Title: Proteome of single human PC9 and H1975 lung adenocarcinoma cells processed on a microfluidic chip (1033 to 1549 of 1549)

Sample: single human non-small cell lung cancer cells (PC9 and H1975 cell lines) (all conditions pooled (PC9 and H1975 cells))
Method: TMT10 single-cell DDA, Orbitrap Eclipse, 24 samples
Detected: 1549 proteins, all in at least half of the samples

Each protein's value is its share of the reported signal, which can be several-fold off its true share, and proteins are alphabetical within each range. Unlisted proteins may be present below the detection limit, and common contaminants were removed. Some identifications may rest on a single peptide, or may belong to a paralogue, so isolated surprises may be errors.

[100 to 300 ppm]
ACP1 (Low molecular weight phosphotyrosine protein phosphatase)
CD47 (Leukocyte surface antigen CD47)
DHX16 (Pre-mRNA-splicing factor ATP-dependent RNA helicase DHX16)
TIMM44 (Mitochondrial import inner membrane translocase subunit TIM44)
UBA2 (SUMO-activating enzyme subunit 2)

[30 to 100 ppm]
ABCF2 (ATP-binding cassette sub-family F member 2)
ABHD10 (Palmitoyl-protein thioesterase ABHD10, mitochondrial)
ABLIM3 (Actin-binding LIM protein 3)
ACAT2 (Acetyl-CoA acetyltransferase, cytosolic)
ACIN1 (Apoptotic chromatin condensation inducer in the nucleus)
ACOT13 (Acyl-coenzyme A thioesterase 13)
ACTR1A (Alpha-centractin)
ADISSP (Adipose-secreted signaling protein)
AGK (Acylglycerol kinase, mitochondrial)
AGPS (Alkyldihydroxyacetonephosphate synthase, peroxisomal)
AIP (AH receptor-interacting protein)
ALDH1A3 (Retinaldehyde dehydrogenase 3)
ANAPC4 (Anaphase-promoting complex subunit 4)
ANP32B (Acidic leucine-rich nuclear phosphoprotein 32 family member B)
AP2A1 (AP-2 complex subunit alpha-1)
AP2B1 (AP-2 complex subunit beta)
AP2M1 (AP-2 complex subunit mu)
AP3B1 (AP-3 complex subunit beta-1)
API5 (Apoptosis inhibitor 5)
ARL1 (ADP-ribosylation factor-like protein 1)
ARPP19 (cAMP-regulated phosphoprotein 19)
ASL (Argininosuccinate lyase)
ATAD3B (ATPase family AAA domain-containing protein 3B)
ATP5ME (ATP synthase F(0) complex subunit e, mitochondrial)
BAIAP2 (BAR/IMD domain-containing adapter protein 2)
BAIAP2L1 (BAR/IMD domain-containing adapter protein 2-like 1)
BCLAF1 (Bcl-2-associated transcription factor 1)
BET1 (BET1 homolog)
BLMH (Bleomycin hydrolase)
BROX (BRO1 domain-containing protein BROX)
BZW2 (eIF5-mimic protein 1)
CAB39 (Calcium-binding protein 39)
CARS1 (Cysteine--tRNA ligase, cytoplasmic)
CCAR2 (Cell cycle and apoptosis regulator protein 2)
CCDC180 (Coiled-coil domain-containing protein 180)
CCDC6 (Coiled-coil domain-containing protein 6)
CCDC86 (Coiled-coil domain-containing protein 86)
CCNB1 (G2/mitotic-specific cyclin-B1)
CD63 (CD63 antigen)
CES1 (Liver carboxylesterase 1)
CFL2 (Cofilin-2)
CHLSN (Protein cholesin)
CHMP2A (Charged multivesicular body protein 2a)
CHMP2B (Charged multivesicular body protein 2b)
CHMP4A (Charged multivesicular body protein 4a)
CHMP5 (Charged multivesicular body protein 5)
CHORDC1 (Cysteine and histidine-rich domain-containing protein 1)
CIRBP (Cold-inducible RNA-binding protein)
CLTA (Clathrin light chain A)
CMYA5 (Cardiomyopathy-associated protein 5)
CNN3 (Calponin-3)
COPE (Coatomer subunit epsilon)
COPS3 (COP9 signalosome complex subunit 3)
COPS8 (COP9 signalosome complex subunit 8)
COX5A (Cytochrome c oxidase subunit 5A, mitochondrial)
COX7A2 (Cytochrome c oxidase subunit 7A2, mitochondrial)
CPNE3 (Copine-3)
CPSF7 (Cleavage and polyadenylation specificity factor subunit 7)
CPT1A (Carnitine O-palmitoyltransferase 1, liver isoform)
CRK (Adapter molecule crk)
CRKL (Crk-like protein)
CRYBG1 (Beta/gamma crystallin domain-containing protein 1)
CSNK2A1 (Casein kinase II subunit alpha)
CSTF2 (Cleavage stimulation factor subunit 2)
CT45A6 (Cancer/testis antigen family 45 member A6)
CTNNB1 (Catenin beta-1)
CTNND1 (Catenin delta-1)
CTSA (Lysosomal protective protein)
CTSZ (Cathepsin Z)
CUL4B (Cullin-4B)
CYB5A (Cytochrome b5)
CYB5B (Cytochrome b5 type B)
CYB5R3 (NADH-cytochrome b5 reductase 3)
CYC1 (Cytochrome c1, heme protein, mitochondrial)
CYRIB (CYFIP-related Rac1 interactor B)
DBF4B (Protein DBF4 homolog B)
DCTD (Deoxycytidylate deaminase)
DCTN3 (Dynactin subunit 3)
DDX6 (Probable ATP-dependent RNA helicase DDX6)
DHRS7 (Dehydrogenase/reductase SDR family member 7)
DHX15 (ATP-dependent RNA helicase DHX15)
DNAJA3 (DnaJ homolog subfamily A member 3, mitochondrial)
DNAJC7 (DnaJ homolog subfamily C member 7)
DNASE2 (Deoxyribonuclease-2-alpha)
DNM1L (Dynamin-1-like protein)
DPYSL2 (Dihydropyrimidinase-related protein 2)
DST (Dystonin)
DYNLT1 (Dynein light chain Tctex-type 1)
ECI1 (Enoyl-CoA delta isomerase 1, mitochondrial)
EEF1E1 (Eukaryotic translation elongation factor 1 epsilon-1)
EHD4 (EH domain-containing protein 4)
EIF1B (Eukaryotic translation initiation factor 1b)
EIF2AK2 (Interferon-induced, double-stranded RNA-activated protein kinase)
EIF3F (Eukaryotic translation initiation factor 3 subunit F)
EIF6 (Eukaryotic translation initiation factor 6)
ELOC (Elongin-C)
EMC1 (ER membrane protein complex subunit 1)
ENSEMBL:ENSBTAP00000024146 ((Bos taurus) similar to alpha-2-macroglobulin isoform 1)
EPHX1 (Epoxide hydrolase 1)
ERLIN2 (Erlin-2)
EWSR1 (RNA-binding protein EWS)
FAH (Fumarylacetoacetase)
FAM162A (Protein FAM162A)
FKBP10 (Peptidyl-prolyl cis-trans isomerase FKBP10)
FKBP9 (Peptidyl-prolyl cis-trans isomerase FKBP9)
FRAS1 (Extracellular matrix organizing protein FRAS1)
GABARAPL2 (Gamma-aminobutyric acid receptor-associated protein-like 2)
GAR1 (H/ACA ribonucleoprotein complex subunit 1)
GCLC (Glutamate--cysteine ligase catalytic subunit)
GET3 (ATPase GET3)
GFM1 (Elongation factor G, mitochondrial)
GNB3 (Guanine nucleotide-binding protein G(I)/G(S)/G(T) subunit beta-3)
GNG12 (Guanine nucleotide-binding protein G(I)/G(S)/G(O) subunit gamma-12)
GOLPH3 (Golgi phosphoprotein 3)
GORASP2 (Golgi reassembly-stacking protein 2)
GOT1 (Aspartate aminotransferase, cytoplasmic)
GPD2 (Glycerol-3-phosphate dehydrogenase, mitochondrial)
GSTZ1 (Maleylacetoacetate isomerase)
H1-2 (Histone H1.2)
H2AC21 (Histone H2A type 2-B)
H2AZ1 (Histone H2A.Z)
H3-3A (Histone H3.3)
HACD3 (Very-long-chain (3R)-3-hydroxyacyl-CoA dehydratase 3)
HADH (Hydroxyacyl-coenzyme A dehydrogenase, mitochondrial)
HCFC1 (Host cell factor 1)
HINT2 (Adenosine 5'-monophosphoramidase HINT2)
HLA-A (HLA class I histocompatibility antigen, A alpha chain)
HMGB3 (High mobility group protein B3)
HMOX2 (Heme oxygenase 2)
HNRNPUL1 (Heterogeneous nuclear ribonucleoprotein U-like protein 1)
HP1BP3 (Heterochromatin protein 1-binding protein 3)
HRAS (GTPase HRas)
HSD17B4 (Peroxisomal multifunctional enzyme type 2)
IARS2 (Isoleucine--tRNA ligase, mitochondrial)
IDI1 (Isopentenyl-diphosphate Delta-isomerase 1)
IK (Protein Red)
IMUP (Immortalization up-regulated protein)
INF2 (Inverted formin-2)
IPO9 (Importin-9)
ITGA2 (Integrin alpha-2)
ITPA (Inosine triphosphate pyrophosphatase)
KIAA1755 (Uncharacterized protein KIAA1755)
KIF14 (Kinesin-like protein KIF14)
LAMP2 (Lysosome-associated membrane glycoprotein 2)
LIG1 (DNA ligase 1)
LSM2 (U6 snRNA-associated Sm-like protein LSm2)
LYPLA1 (Acyl-protein thioesterase 1)
MAGOHB (Protein mago nashi homolog 2)
MARS1 (Methionine--tRNA ligase, cytoplasmic)
MAVS (Mitochondrial antiviral-signaling protein)
MCTS1 (Malignant T-cell-amplified sequence 1)
ME1 (NADP-dependent malic enzyme)
METTL2B (tRNA N(3)-cytidine methyltransferase METTL2B)
MLEC (Malectin)
MRPL12 (Large ribosomal subunit protein bL12m)
MRPL44 (Large ribosomal subunit protein mL44)
MRPL54 (Large ribosomal subunit protein mL54)
MRTO4 (mRNA turnover protein 4 homolog)
MSH5 (MutS protein homolog 5)
MTAP (S-methyl-5'-thioadenosine phosphorylase)
MTHFR (Methylenetetrahydrofolate reductase (NADPH))
MYADM (Myeloid-associated differentiation marker)
MYCBP (c-Myc-binding protein)
MYH10 (Myosin-10)
MYH16 (Putative uncharacterized protein MYH16)
MYO6 (Unconventional myosin-VI)
NAA10 (N-alpha-acetyltransferase 10)
NAP1L4 (Nucleosome assembly protein 1-like 4)
NAPA (Alpha-soluble NSF attachment protein)
NDUFB10 (NADH dehydrogenase [ubiquinone] 1 beta subcomplex subunit 10)
NDUFC2 (NADH dehydrogenase [ubiquinone] 1 subunit C2)
NDUFS1 (NADH-ubiquinone oxidoreductase 75 kDa subunit, mitochondrial)
NDUFS3 (NADH dehydrogenase [ubiquinone] iron-sulfur protein 3, mitochondrial)
NDUFV2 (NADH dehydrogenase [ubiquinone] flavoprotein 2, mitochondrial)
NES (Nestin)
NIFK (MKI67 FHA domain-interacting nucleolar phosphoprotein)
NIPSNAP2 (Protein NipSnap homolog 2)
NLN (Neurolysin, mitochondrial)
NNT (NAD(P) transhydrogenase, mitochondrial)
NOP10 (H/ACA ribonucleoprotein complex subunit 3)
NOP2 (28S rRNA (cytosine(4447)-C(5))-methyltransferase)
NOP56 (Nucleolar protein 56)
NOP58 (Nucleolar protein 58)
NQO2 (Ribosyldihydronicotinamide dehydrogenase [quinone])
NSDHL (Sterol-4-alpha-carboxylate 3-dehydrogenase, decarboxylating)
NSF (Vesicle-fusing ATPase)
NUCB1 (Nucleobindin-1)
NUP205 (Nuclear pore complex protein Nup205)
NUP62 (Nuclear pore glycoprotein p62)
OSBP (Oxysterol-binding protein 1)
OXSR1 (Serine/threonine-protein kinase OSR1)
PAFAH1B1 (Platelet-activating factor acetylhydrolase IB subunit beta)
PAPSS2 (Bifunctional 3'-phosphoadenosine 5'-phosphosulfate synthase 2)
PARVA (Alpha-parvin)
PBDC1 (Protein PBDC1)
PDXDC1 (Pyridoxal-dependent decarboxylase domain-containing protein 1)
PFKL (ATP-dependent 6-phosphofructokinase, liver type)
PGAM5 (Serine/threonine-protein phosphatase PGAM5, mitochondrial)
PICALM (Phosphatidylinositol-binding clathrin assembly protein)
PIR (Pirin)
PLOD2 (Procollagen-lysine,2-oxoglutarate 5-dioxygenase 2)
PLP2 (Proteolipid protein 2)
PMM2 (Phosphomannomutase 2)
PMVK (Phosphomevalonate kinase)
PNN (Pinin)
PNP (Purine nucleoside phosphorylase)
POLE3 (DNA polymerase epsilon subunit 3)
PPA2 (Inorganic pyrophosphatase 2, mitochondrial)
PPFIA2 (Liprin-alpha-2)
PPIH (Peptidyl-prolyl cis-trans isomerase H)
PPL (Periplakin)
PPME1 (Protein phosphatase methylesterase 1)
PPP1CA (Serine/threonine-protein phosphatase PP1-alpha catalytic subunit)
PPP1R14B (Protein phosphatase 1 regulatory subunit 14B)
PPP5C (Serine/threonine-protein phosphatase 5)
PRDX4 (Peroxiredoxin-4)
PRKAR2A (cAMP-dependent protein kinase type II-alpha regulatory subunit)
PRPF31 (U4/U6 small nuclear ribonucleoprotein Prp31)
PRPF8 (Pre-mRNA-processing-splicing factor 8)
PRPSAP2 (Phosphoribosyl pyrophosphate synthase-associated protein 2)
PRRC2C (Protein PRRC2C)
PSMB3 (Proteasome subunit beta type-3)
PSMB5 (Proteasome subunit beta type-5)
PSMB8 (Proteasome subunit beta type-8)
PSMD9 (26S proteasome non-ATPase regulatory subunit 9)
PSPC1 (Paraspeckle component 1)
PTPN11 (Tyrosine-protein phosphatase non-receptor type 11)
PTPRA (Receptor-type tyrosine-protein phosphatase alpha)
PTRHD1 (Putative peptidyl-tRNA hydrolase PTRHD1)
PXN (Paxillin)
QPRT (Nicotinate-nucleotide pyrophosphorylase [carboxylating])
RAB2A (Ras-related protein Rab-2A)
RAB35 (Ras-related protein Rab-35)
RAB5B (Ras-related protein Rab-5B)
RAB6A (Ras-related protein Rab-6A)
RALA (Ras-related protein Ral-A)
RALB (Ras-related protein Ral-B)
RAP2B (Ras-related protein Rap-2b)
RBM3 (RNA-binding protein 3)
RBM39 (RNA-binding protein 39)
RBM4 (RNA-binding protein 4)
RCC2 (Protein RCC2)
RDH13 (Retinol dehydrogenase 13)
RFC4 (Replication factor C subunit 4)
RMDN1 (Regulator of microtubule dynamics protein 1)
RNPS1 (RNA-binding protein with serine-rich domain 1)
ROCK2 (Rho-associated protein kinase 2)
RPA1 (Replication protein A 70 kDa DNA-binding subunit)
RPA2 (Replication protein A 32 kDa subunit)
RPL14 (Large ribosomal subunit protein eL14)
RPL30 (Large ribosomal subunit protein eL30)
RPL36AL (Ribosomal protein eL42-like)
RPL37A (Large ribosomal subunit protein eL43)
RPLP1 (Large ribosomal subunit protein P1)
RPRD1B (Regulation of nuclear pre-mRNA domain-containing protein 1B)
RRP9 (U3 small nucleolar RNA-interacting protein 2)
SAE1 (SUMO-activating enzyme subunit 1)
SEC24C (Protein transport protein Sec24C)
SEPTIN11 (Septin-11)
SEPTIN6 (Septin-6)
SF3A3 (Splicing factor 3A subunit 3)
SF3B1 (Splicing factor 3B subunit 1)
SGTA (Small glutamine-rich tetratricopeptide repeat-containing protein alpha)
SH3GLB1 (Endophilin-B1)
SH3KBP1 (SH3 domain-containing kinase-binding protein 1)
SLC25A6 (ADP/ATP translocase 3)
SLK (STE20-like serine/threonine-protein kinase)
SMAD1 (Mothers against decapentaplegic homolog 1)
SMARCA1 (SWI/SNF-related matrix-associated actin-dependent regulator of chromatin subfamily A member 1)
SMARCA5 (SWI/SNF-related matrix-associated actin-dependent regulator of chromatin subfamily A member 5)
SMARCC2 (SWI/SNF complex subunit SMARCC2)
SMC2 (Structural maintenance of chromosomes protein 2)
SMC3 (Structural maintenance of chromosomes protein 3)
SNRPB (Small nuclear ribonucleoprotein-associated proteins B and B')
SNRPE (Small nuclear ribonucleoprotein E)
SPAG9 (C-Jun-amino-terminal kinase-interacting protein 4)
SPATS2L (SPATS2-like protein)
SPR (Sepiapterin reductase)
SQSTM1 (Sequestosome-1)
SRI (Sorcin)
SRP54 (Signal recognition particle subunit SRP54)
SRP68 (Signal recognition particle subunit SRP68)
SRP72 (Signal recognition particle subunit SRP72)
SRPRB (Signal recognition particle receptor subunit beta)
SRRM1 (Serine/arginine repetitive matrix protein 1)
SRSF11 (Serine/arginine-rich splicing factor 11)
STAT3 (Signal transducer and activator of transcription 3)
STAU1 (Double-stranded RNA-binding protein Staufen homolog 1)
STK24 (Serine/threonine-protein kinase 24)
STXBP2 (Syntaxin-binding protein 2)
SYNC (Syncoilin)
TAF10 (Transcription initiation factor TFIID subunit 10)
TARDBP (TAR DNA-binding protein 43)
TCERG1 (Transcription elongation regulator 1)
TFAP2D (Transcription factor AP-2-delta)
THOP1 (Thimet oligopeptidase)
TIAL1 (Nucleolysin TIAR)
TIPRL (TIP41-like protein)
TKFC (Triokinase/FMN cyclase)
TMBIM6 (Bax inhibitor 1)
TMED2 (Transmembrane emp24 domain-containing protein 2)
TMED4 (Transmembrane emp24 domain-containing protein 4)
TMED7 (Transmembrane emp24 domain-containing protein 7)
TMED9 (Transmembrane emp24 domain-containing protein 9)
TOMM34 (Mitochondrial import receptor subunit TOM34)
TOMM40 (Mitochondrial import receptor subunit TOM40 homolog)
TOMM5 (Mitochondrial import receptor subunit TOM5 homolog)
TP53 (Cellular tumor antigen p53)
TP53RK (EKC/KEOPS complex subunit TP53RK)
TPP2 (Tripeptidyl-peptidase 2)
TPR (Nucleoprotein TPR)
TRAPPC3 (Trafficking protein particle complex subunit 3)
TRIP10 (Cdc42-interacting protein 4)
TUBA1C (Tubulin alpha-1C chain)
TUBA8 (Tubulin alpha-8 chain)
TUBB2A (Tubulin beta-2A chain)
TUT7 (Terminal uridylyltransferase 7)
TWF2 (Twinfilin-2)
TXN2 (Thioredoxin, mitochondrial)
TXNL1 (Thioredoxin-like protein 1)
UAP1 (UDP-N-acetylhexosamine pyrophosphorylase)
UBA5 (Ubiquitin-like modifier-activating enzyme 5)
UBQLN1 (Ubiquilin-1)
UBXN7 (UBX domain-containing protein 7)
UGGT1 (UDP-glucose:glycoprotein glucosyltransferase 1)
UMPS (Uridine 5'-monophosphate synthase)
UPP1 (Uridine phosphorylase 1)
UQCRC1 (Cytochrome b-c1 complex subunit 1, mitochondrial)
USO1 (General vesicular transport factor p115)
VPS35 (Vacuolar protein sorting-associated protein 35)
VTA1 (Vacuolar protein sorting-associated protein VTA1 homolog)
WDR12 (Ribosome biogenesis protein WDR12)
ZC3HAV1 (Zinc finger CCCH-type antiviral protein 1)
ZNF185 (Zinc finger protein 185)
ZSCAN5A (Zinc finger and SCAN domain-containing protein 5A)

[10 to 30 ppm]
ACAA1 (3-ketoacyl-CoA thiolase, peroxisomal)
ACACA (Acetyl-CoA carboxylase 1)
ACOT7 (Cytosolic acyl coenzyme A thioester hydrolase)
ACOT9 (Acyl-coenzyme A thioesterase 9, mitochondrial)
ALDH18A1 (Delta-1-pyrroline-5-carboxylate synthase)
ALDH1B1 (Aldehyde dehydrogenase X, mitochondrial)
ALDH2 (Aldehyde dehydrogenase, mitochondrial)
ALDH3A2 (Aldehyde dehydrogenase family 3 member A2)
ARFGAP1 (ADP-ribosylation factor GTPase-activating protein 1)
ARHGAP17 (Rho GTPase-activating protein 17)
ARPC5L (Actin-related protein 2/3 complex subunit 5-like protein)
ATP6AP1 (V-type proton ATPase subunit S1)
BCL2L13 (Bcl-2-like protein 13)
BMS1 (Ribosome biogenesis protein BMS1 homolog)
C11orf54 (Ester hydrolase C11orf54)
CAMK2D (Calcium/calmodulin-dependent protein kinase type II subunit delta)
CBX1 (Chromobox protein homolog 1)
CCDC43 (Coiled-coil domain-containing protein 43)
CD2AP (CD2-associated protein)
CENPV (Centromere protein V)
CLIC3 (Chloride intracellular channel protein 3)
COPS2 (COP9 signalosome complex subunit 2)
CPNE1 (Copine-1)
DAP3 (Small ribosomal subunit protein mS29)
DARS2 (Aspartate--tRNA ligase, mitochondrial)
DCTN5 (Dynactin subunit 5)
DCUN1D1 (DCN1-like protein 1)
DERA (Deoxyribose-phosphate aldolase)
DRG1 (Developmentally-regulated GTP-binding protein 1)
DRG2 (Developmentally-regulated GTP-binding protein 2)
ECPAS (Proteasome adapter and scaffold protein ECM29)
EEA1 (Early endosome antigen 1)
ELAC2 (Zinc phosphodiesterase ELAC protein 2)
ENO2 (Gamma-enolase)
EPS8 (Epidermal growth factor receptor kinase substrate 8)
EPS8L2 (Epidermal growth factor receptor kinase substrate 8-like protein 2)
FAHD1 (Oxaloacetate tautomerase FAHD1, mitochondrial)
FAM114A1 (Protein NOXP20)
FBP1 (Fructose-1,6-bisphosphatase 1)
FIS1 (Mitochondrial fission 1 protein)
FKBP2 (Peptidyl-prolyl cis-trans isomerase FKBP2)
FKBP8 (Peptidyl-prolyl cis-trans isomerase FKBP8)
FLNC (Filamin-C)
G3BP2 (Ras GTPase-activating protein-binding protein 2)
GET4 (Golgi to ER traffic protein 4 homolog)
GINS4 (DNA replication complex GINS protein SLD5)
GLB1 (Beta-galactosidase)
GMFB (Glia maturation factor beta)
GNL1 (Guanine nucleotide-binding protein-like 1)
GPKOW (G-patch domain and KOW motifs-containing protein)
GPNMB (Transmembrane glycoprotein NMB)
GRSF1 (G-rich sequence factor 1)
GSTM3 (Glutathione S-transferase Mu 3)
HK2 (Hexokinase-2)
HMGA2 (High mobility group protein HMGI-C)
HSPBP1 (Hsp70-binding protein 1)
IFT27 (Intraflagellar transport protein 27 homolog)
IPO4 (Importin-4)
KYNU (Kynureninase)
LAMTOR1 (Ragulator complex protein LAMTOR1)
LGALS3BP (Galectin-3-binding protein)
MAP7D1 (MAP7 domain-containing protein 1)
MEAK7 (MTOR-associated protein MEAK7)
MEMO1 (Protein MEMO1)
MIF (Macrophage migration inhibitory factor)
MRPL40 (Large ribosomal subunit protein mL40)
MRPL41 (Large ribosomal subunit protein mL41)
MRPL45 (Large ribosomal subunit protein mL45)
MRPL49 (Large ribosomal subunit protein mL49)
MRPS25 (Small ribosomal subunit protein mS25)
MT-CO2 (Cytochrome c oxidase subunit 2)
MTREX (Exosome RNA helicase MTR4)
MYO1C (Unconventional myosin-Ic)
MYO1E (Unconventional myosin-Ie)
NDUFS6 (NADH dehydrogenase [ubiquinone] iron-sulfur protein 6, mitochondrial)
NENF (Neudesin)
NIF3L1 (NIF3-like protein 1)
NRDC (Nardilysin)
NUP133 (Nuclear pore complex protein Nup133)
OCIAD2 (OCIA domain-containing protein 2)
OGDH (2-oxoglutarate dehydrogenase complex component E1)
OTUD6B (Deubiquitinase OTUD6B)
OVCA2 (Esterase OVCA2)
OXCT1 (Succinyl-CoA:3-ketoacid coenzyme A transferase 1, mitochondrial)
PAFAH1B2 (Platelet-activating factor acetylhydrolase IB subunit alpha2)
PAM16 (Mitochondrial import inner membrane translocase subunit TIM16)
PCYOX1 (Prenylcysteine oxidase 1)
PKP3 (Plakophilin-3)
POLDIP2 (Polymerase delta-interacting protein 2)
POLE4 (DNA polymerase epsilon subunit 4)
POLR2A (DNA-directed RNA polymerase II subunit RPB1)
PPP1R7 (Protein phosphatase 1 regulatory subunit 7)
PRMT3 (Protein arginine N-methyltransferase 3)
PRMT5 (Protein arginine N-methyltransferase 5)
PRXL2A (Peroxiredoxin-like 2A)
PTRH2 (Peptidyl-tRNA hydrolase 2, mitochondrial)
RAB18 (Ras-related protein Rab-18)
RAB3GAP1 (Rab3 GTPase-activating protein catalytic subunit)
RAB8A (Ras-related protein Rab-8A)
RAD21 (Double-strand-break repair protein rad21 homolog)
RAD23A (UV excision repair protein RAD23 homolog A)
RBKS (Ribokinase)
RIDA (2-iminobutanoate/2-iminopropanoate deaminase)
RIMOC1 (RAB7A-interacting MON1-CCZ1 complex subunit 1)
RPA3 (Replication protein A 14 kDa subunit)
SCFD1 (Sec1 family domain-containing protein 1)
SELENOF (Selenoprotein F)
SETD3 (Actin-histidine N-methyltransferase)
SF3B4 (Splicing factor 3B subunit 4)
SF3B6 (Splicing factor 3B subunit 6)
SGIP1 (SH3-containing GRB2-like protein 3-interacting protein 1)
SLC1A5 (Neutral amino acid transporter B(0))
SLC25A10 (Mitochondrial dicarboxylate carrier)
SLC2A1 (Solute carrier family 2, facilitated glucose transporter member 1)
SOAT1 (Sterol O-acyltransferase 1)
SON (Protein SON)
SORD (Sorbitol dehydrogenase)
SPCS3 (Signal peptidase complex subunit 3)
SSR4 (Translocon-associated protein subunit delta)
STK39 (STE20/SPS1-related proline-alanine-rich protein kinase)
STX8 (Syntaxin-8)
TMCO1 (Calcium load-activated calcium channel)
TMED5 (Transmembrane emp24 domain-containing protein 5)
TMX2 (Thioredoxin-related transmembrane protein 2)
TNPO3 (Transportin-3)
TNS3 (Tensin-3)
TP53I3 (Quinone oxidoreductase PIG3)
TPD52L1 (Tumor protein D53)
TRIP13 (Pachytene checkpoint protein 2 homolog)
TRMT112 (Multifunctional methyltransferase subunit TRM112-like protein)
TSPAN31 (Tetraspanin-31)
U2SURP (U2 snRNP-associated SURP motif-containing protein)
UBA3 (NEDD8-activating enzyme E1 catalytic subunit)
UBE2S (Ubiquitin-conjugating enzyme E2 S)
UTP20 (Small subunit processome component 20 homolog)
VAMP2 (Vesicle-associated membrane protein 2)
XPNPEP1 (Xaa-Pro aminopeptidase 1)

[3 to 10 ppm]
ACO1 (Cytoplasmic aconitate hydratase)
AFDN (Afadin)
ATP13A1 (Endoplasmic reticulum transmembrane helix translocase)
BCKDHA (2-oxoisovalerate dehydrogenase subunit alpha, mitochondrial)
C12orf57 (Protein C10)
CBX2 (Chromobox protein homolog 2)
CCS (Copper chaperone for superoxide dismutase)
CNOT1 (CCR4-NOT transcription complex subunit 1)
CSTF3 (Cleavage stimulation factor subunit 3)
CUL1 (Cullin-1)
DGKA (Diacylglycerol kinase alpha)
DNAJC13 (DnaJ homolog subfamily C member 13)
DUT (Deoxyuridine 5'-triphosphate nucleotidohydrolase, mitochondrial)
GMDS (GDP-mannose 4,6 dehydratase)
HMGCL (Hydroxymethylglutaryl-CoA lyase, mitochondrial)
HMOX1 (Heme oxygenase 1)
HSDL2 (Hydroxysteroid dehydrogenase-like protein 2)
HSPA2 (Heat shock-related 70 kDa protein 2)
IPO5 (Importin-5)
ITGAV (Integrin alpha-V)
KIF23 (Kinesin-like protein KIF23)
LAMTOR2 (Ragulator complex protein LAMTOR2)
MAP2 (Microtubule-associated protein 2)
MRPS27 (Small ribosomal subunit protein mS27)
NUP153 (Nuclear pore complex protein Nup153)
OS9 (Protein OS-9)
OSTF1 (Osteoclast-stimulating factor 1)
PITPNA (Phosphatidylinositol transfer protein alpha isoform)
PTGES2 (Prostaglandin E synthase 2)
RIC8A (Chaperone Ric-8A)
RIF1 (Telomere-associated protein RIF1)
RP2 (Protein XRP2)
SAR1B (Small COPII coat GTPase SAR1B)
SDSL (Serine dehydratase-like)
SP1 (Transcription factor Sp1)
STPG4 (Protein STPG4)
TBC1D5 (TBC1 domain family member 5)
USP39 (Ubiquitin carboxyl-terminal hydrolase 39)
YARS2 (Tyrosine--tRNA ligase, mitochondrial)

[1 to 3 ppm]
VCAM1 (Vascular cell adhesion protein 1)